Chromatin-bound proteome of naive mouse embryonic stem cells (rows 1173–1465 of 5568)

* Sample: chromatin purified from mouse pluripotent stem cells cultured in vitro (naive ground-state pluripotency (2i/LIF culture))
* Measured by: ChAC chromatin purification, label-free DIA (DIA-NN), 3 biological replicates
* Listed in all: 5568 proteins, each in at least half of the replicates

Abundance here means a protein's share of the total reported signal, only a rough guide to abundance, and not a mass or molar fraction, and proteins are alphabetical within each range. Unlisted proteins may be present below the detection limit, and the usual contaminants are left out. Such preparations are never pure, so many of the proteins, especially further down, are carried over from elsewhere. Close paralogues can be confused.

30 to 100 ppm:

| gene | usual location |
| --- | --- |
| Aars1 | cytoplasm and nucleus |
| Bcap31 | endoplasmic reticulum |
| Blm | nucleus |
| Brpf3 | nucleus |
| Calr | endoplasmic reticulum and cytoplasm |
| Cep192 |  |
| Ctbp2 | nucleus and synapse |
| Cyfip1 | cytoplasm and perinuclear region |
| Dctn2 | cytoplasm and cytoskeleton |
| Drap1 | nucleus |
| Eif3e | cytoplasm and nucleus |
| Emc7 | endoplasmic reticulum |
| Exosc2 | cytoplasm and nucleus |
| Gnl3l | nucleus and nucleolus |
| Gpatch8 |  |
| Hira | nucleus and pml body |
| Ints2 | nucleus and cytoplasm |
| Kmt2a | nucleus |
| Krt18 | nucleus and cytoplasm |
| Lrrc40 |  |
| Mat2a |  |
| Morf4l2 | nucleus |
| Ncbp2 | nucleus and cytoplasm |
| Polr1g | nucleus and nucleolus |
| Pphln1 | nucleus and cytoplasm |
| Ppih | nucleus and cytoplasm |
| Prdx1 | cytoplasm |
| Samd1 | nucleus and chromosome |
| Scaf1 | nucleus |
| Setx | nucleus and nucleoplasm |
| Stt3b | endoplasmic reticulum |
| Tbp | nucleus |
| Tcf20 | nucleus |
| Tfap2c | nucleus |
| Trap1 | mitochondrion |
| Uba2 | cytoplasm and nucleus |
| Ufl1 | endoplasmic reticulum and cytoplasm |
| Xpo1 | cytoplasm and nucleus |
| Yes1 | cell membrane and cytoplasm |
| Znf281 | nucleus |
| Znf296 | nucleus |

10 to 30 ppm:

| gene name | usual location |
| --- | --- |
| Abcd3 | peroxisome |
| Aco2 | mitochondrion |
| Actr1a | cytoplasm and cytoskeleton |
| Actr2 | cytoplasm and cytoskeleton |
| Actr8 | nucleus and chromosome |
| Adnp2 | nucleus |
| Afg2a | cytoplasm and mitochondrion |
| Ago2 | cytoplasm and p-body |
| Ahnak |  |
| Ak3 | mitochondrion |
| Akap1 | mitochondrion and endoplasmic reticulum |
| Akap8 | nucleus and nucleolus |
| Akap8l | nucleus and pml body |
| Akap9 | Golgi and cytoplasm |
| Akr1b1 | cytoplasm |
| Alg13 | endoplasmic reticulum |
| Alpl | cell membrane and extracellular vesicle membrane |
| Ankrd11 | nucleus |
| Arcn1 | cytoplasm and Golgi |
| Arhgap21 | Golgi and cell junction |
| Atr | nucleus and chromosome |
| Atrx | nucleus and chromosome |
| Bacc1 | nucleus |
| Bard1 | nucleus and cytoplasm |
| Bax | mitochondrion and cytoplasm |
| Baz1a | nucleus |
| Brca1 | nucleus and chromosome |
| Brd2 | nucleus and chromosome |
| Brd7 | nucleus and chromosome |
| C1qbp | mitochondrion and nucleus |
| Cactin | nucleus and cytoplasm |
| Ccdc12 |  |
| Ccdc124 | cytoplasm and cytoskeleton |
| Ccnk | nucleus |
| Cdca2 | nucleus |
| Cecr2 | nucleus |
| Cep128 | cytoplasm and cytoskeleton |
| Cep250 | cytoplasm and perinuclear region |
| Cep57 | nucleus and cytoplasm |
| Cep72 | cytoplasm and cytoskeleton |
| Chd1 | nucleus and cytoplasm |
| Chd7 | nucleus |
| Ckap5 | cytoplasm and cytoskeleton |
| Clasp1 | cytoplasm and cytoskeleton |
| Clasp2 | cytoplasm and cytoskeleton |
| Clgn | endoplasmic reticulum |
| Clk1 | nucleus |
| Clta | cytoplasmic vesicle membrane and membrane |
| Cnot2 | cytoplasm and nucleus |
| Cntrob | cytoplasm and cytoskeleton |
| Copb2 | cytoplasm and cytosol |
| Copg1 | cytoplasm and cytosol |
| Coq9 | mitochondrion |
| Csde1 | cytoplasm and stress granule |
| Csnk1d | cytoplasm and nucleus |
| Csnk2a1 | nucleus |
| Cul4b | cytoplasm and nucleus |
| Cwc25 | nucleus |
| Cyb5r3 | endoplasmic reticulum and mitochondrion |
| Cyc1 | mitochondrion |
| Dars1 | cytoplasm |
| Dhx30 | cytoplasm and mitochondrion |
| Dhx36 | nucleus and cytoplasm |
| Diaph3 | cytoplasm and nucleus |
| Dnajc8 | nucleus |
| Dnttip1 | nucleus |
| Dock6 | cytoplasm and perinuclear region |
| Dync1i2 | cytoplasm and cytoskeleton |
| Dync1li1 | cytoplasm and chromosome |
| Dynll1 | cytoplasm and cytoskeleton |
| Echs1 | mitochondrion |
| Edc3 | cytoplasm and p-body |
| Eif2a |  |
| Eif3f | cytoplasm |
| Eif3h | cytoplasm |
| Eif3l | cytoplasm |
| Eif4g2 |  |
| Eif5b | cytoplasm |
| Elp2 | cytoplasm and nucleus |
| Emc1 | endoplasmic reticulum |
| Emc2 | endoplasmic reticulum |
| Eml2 | cytoplasm and cytoskeleton |
| Emsy | nucleus |
| Ep300 | cytoplasm and nucleus |
| Epc2 | nucleus |
| Exosc1 | nucleus and nucleolus |
| Exosc4 | cytoplasm and nucleus |
| Fads1 | endoplasmic reticulum and mitochondrion |
| Fam76b | nucleus |
| Farsb | cytoplasm |
| Fastkd1 | mitochondrion |
| Fig4 | endosome membrane |
| Fkbp11 | membrane |
| Fkbp4 | cytoplasm and cytosol |
| Fnbp4 |  |
| Foxk2 | nucleus and cytoplasm |
| Gcc1 | cytoplasm and Golgi |
| Gdf3 | secreted and cytoplasm |
| Gemin5 | nucleus and nucleoplasm |
| Gigyf2 |  |
| Golgb1 |  |
| Gpsm2 | cytoplasm and cell cortex |
| Gsta4 | cytoplasm |
| Gtf2e2 | nucleus |
| Gtf2f1 | nucleus |
| Gtf3c2 | nucleus |
| H2bc14 | nucleus and chromosome |
| Hat1 | nucleus and mitochondrion |
| Hexa | lysosome |
| Hic2 | nucleus |
| Hk2 | mitochondrion and cytoplasm |
| Hmg20a | nucleus |
| Hmgb1 | nucleus and cytoplasm |
| Hnrnpul1 | nucleus |
| Hsd17b10 | mitochondrion |
| Hspa4 | cytoplasm |
| Iars1 | cytoplasm and cytosol |
| Idh2 | mitochondrion |
| Ino80e |  |
| Ints14 | nucleus |
| Ipo5 | cytoplasm and nucleus |
| Irf2bpl | nucleus |
| Itgb1 | cell membrane and cell projection |
| Itpr3 | endoplasmic reticulum and cytoplasmic vesicle |
| Kdm2b | nucleus and nucleolus |
| Khdrbs3 | nucleus |
| Kif11 | cytoplasm and cytoskeleton |
| Kif18b | nucleus and cytoplasm |
| Kif20a | Golgi and cytoplasm |
| Kif5b | cytoplasm and cytoskeleton |
| Kifc5b |  |
| Klf2 | nucleus |
| Kmt2d | nucleus |
| Kmt5c | nucleus and chromosome |
| Kntc1 | cytoplasm and nucleus |
| Kpna1 | cytoplasm and nucleus |
| Kpna6 | cytoplasm |
| Lap3 | cytoplasm |
| Lonp1 | mitochondrion |
| Lsm6 | cytoplasm and nucleus |
| Mapk1 | cytoplasm and cytoskeleton |
| Mbtd1 | nucleus and chromosome |
| Mcm10 | nucleus |
| Mideas |  |
| Mmgt1 | endoplasmic reticulum and Golgi |
| Mogs | endoplasmic reticulum |
| Mrgbp | nucleus |
| Mtg1 | mitochondrion |
| Myh14 |  |
| Myo1b |  |
| Ncapg2 | nucleus |
| Ncaph | nucleus and cytoplasm |
| Ndufa8 | mitochondrion |
| Nedd4 | cytoplasm and nucleus |
| Nepro | nucleus and nucleolus |
| Nkap | nucleus |
| Nol12 | nucleus and nucleolus |
| Nrf1 | nucleus |
| Nsf | cytoplasm |
| Nufip1 | nucleus |
| Nusap1 | cytoplasm and nucleus |
| Opa1 | mitochondrion |
| Otud4 | cytoplasm and nucleus |
| Paf1 | nucleus |
| Pard3 | cytoplasm and endomembrane system |
| Parp14 | nucleus and cytoplasm |
| Pcf11 | nucleus |
| Pcid2 | cytoplasm and nucleus |
| Pdha1 | mitochondrion |
| Pfkl | cytoplasm |
| Pfn1 | cytoplasm and cytoskeleton |
| Pgam5 | mitochondrion |
| Pgrmc1 | microsome membrane and endoplasmic reticulum |
| Phf10 | nucleus |
| Phf6 | nucleus and nucleolus |
| Pkp2 | nucleus and cell junction |
| Pml | nucleus and nucleoplasm |
| Polr2g | nucleus |
| Pop4 | nucleus and nucleolus |
| Ppp1cb | cytoplasm and nucleus |
| Ppp2r5c | nucleus and chromosome |
| Prc1 | nucleus and cytoplasm |
| Prkdc | nucleus and nucleolus |
| Prpf38b | nucleus |
| Prps1 |  |
| Psmc2 | cytoplasm |
| Psmc3 | cytoplasm and nucleus |
| Psmd8 |  |
| Qars1 | cytoplasm and cytosol |
| Rab18 | endoplasmic reticulum and Golgi |
| Rab1a | Golgi and endoplasmic reticulum |
| Rab8b | cell membrane and cytoplasmic vesicle |
| Ranbp1 |  |
| Rap1b | cell membrane and cytoplasm |
| Rbm7 | nucleus and nucleoplasm |
| Rbpj | nucleus and cytoplasm |
| Rest | nucleus and cytoplasm |
| Rnpc3 | nucleus |
| Rplp1 |  |
| Rybp | nucleus and cytoplasm |
| S100pbp | nucleus |
| Sec63 | endoplasmic reticulum |
| Septin2 | cytoplasm and cytoskeleton |
| Set | cytoplasm and cytosol |
| Sipa1l3 | apical cell membrane |
| Skp1 |  |
| Slirp | mitochondrion and nucleus |
| Smarcad1 | nucleus and chromosome |
| Smc5 | nucleus and chromosome |
| Smc6 | nucleus and chromosome |
| Snap23 | cell membrane and synapse |
| Snip1 | nucleus |
| Soat1 | endoplasmic reticulum |
| Srprb | endoplasmic reticulum |
| Ssr3 | endoplasmic reticulum |
| Stoml2 | cell membrane and mitochondrion |
| Sugp1 | nucleus |
| Syne2 | nucleus and sarcoplasmic reticulum membrane |
| Taf9 | nucleus |
| Tbl2 |  |
| Tent4b | nucleus and nucleolus |
| Terf2ip | nucleus and cytoplasm |
| Tet2 | nucleus and chromosome |
| Tfe3 | cytoplasm and cytosol |
| Thoc7 | cytoplasm and nucleus |
| Tma16 | nucleus |
| Tmem201 | nucleus |
| Tmx2 | endoplasmic reticulum and mitochondrion |
| Tmx3 | endoplasmic reticulum |
| Tomm40 | mitochondrion |
| Tpi1 | cytoplasm |
| Trim6 | cytoplasm |
| Ubn2 |  |
| Ubr4 | cytoplasm and cytoskeleton |
| Usp5 | cytoplasm and stress granule |
| Vars1 |  |
| Vdac1 | mitochondrion and cell membrane |
| Vps35 | cytoplasm and membrane |
| Vrk2 | cytoplasm and endoplasmic reticulum |
| Wrnip1 | nucleus and cytoplasm |
| Xpo4 | cytoplasm and nucleus |
| Xrcc5 | nucleus and nucleolus |
| Xrcc6 | nucleus and chromosome |
| Yeats4 | nucleus |
| Zc3h4 | chromosome |
| Zfand6 | cytoplasm |
| Zfp646 |  |
| Zfp978 |  |
| Zmym2 | nucleus |
| Znf207 | nucleus and chromosome |
| Znf263 | nucleus |
| Znf414 | nucleus |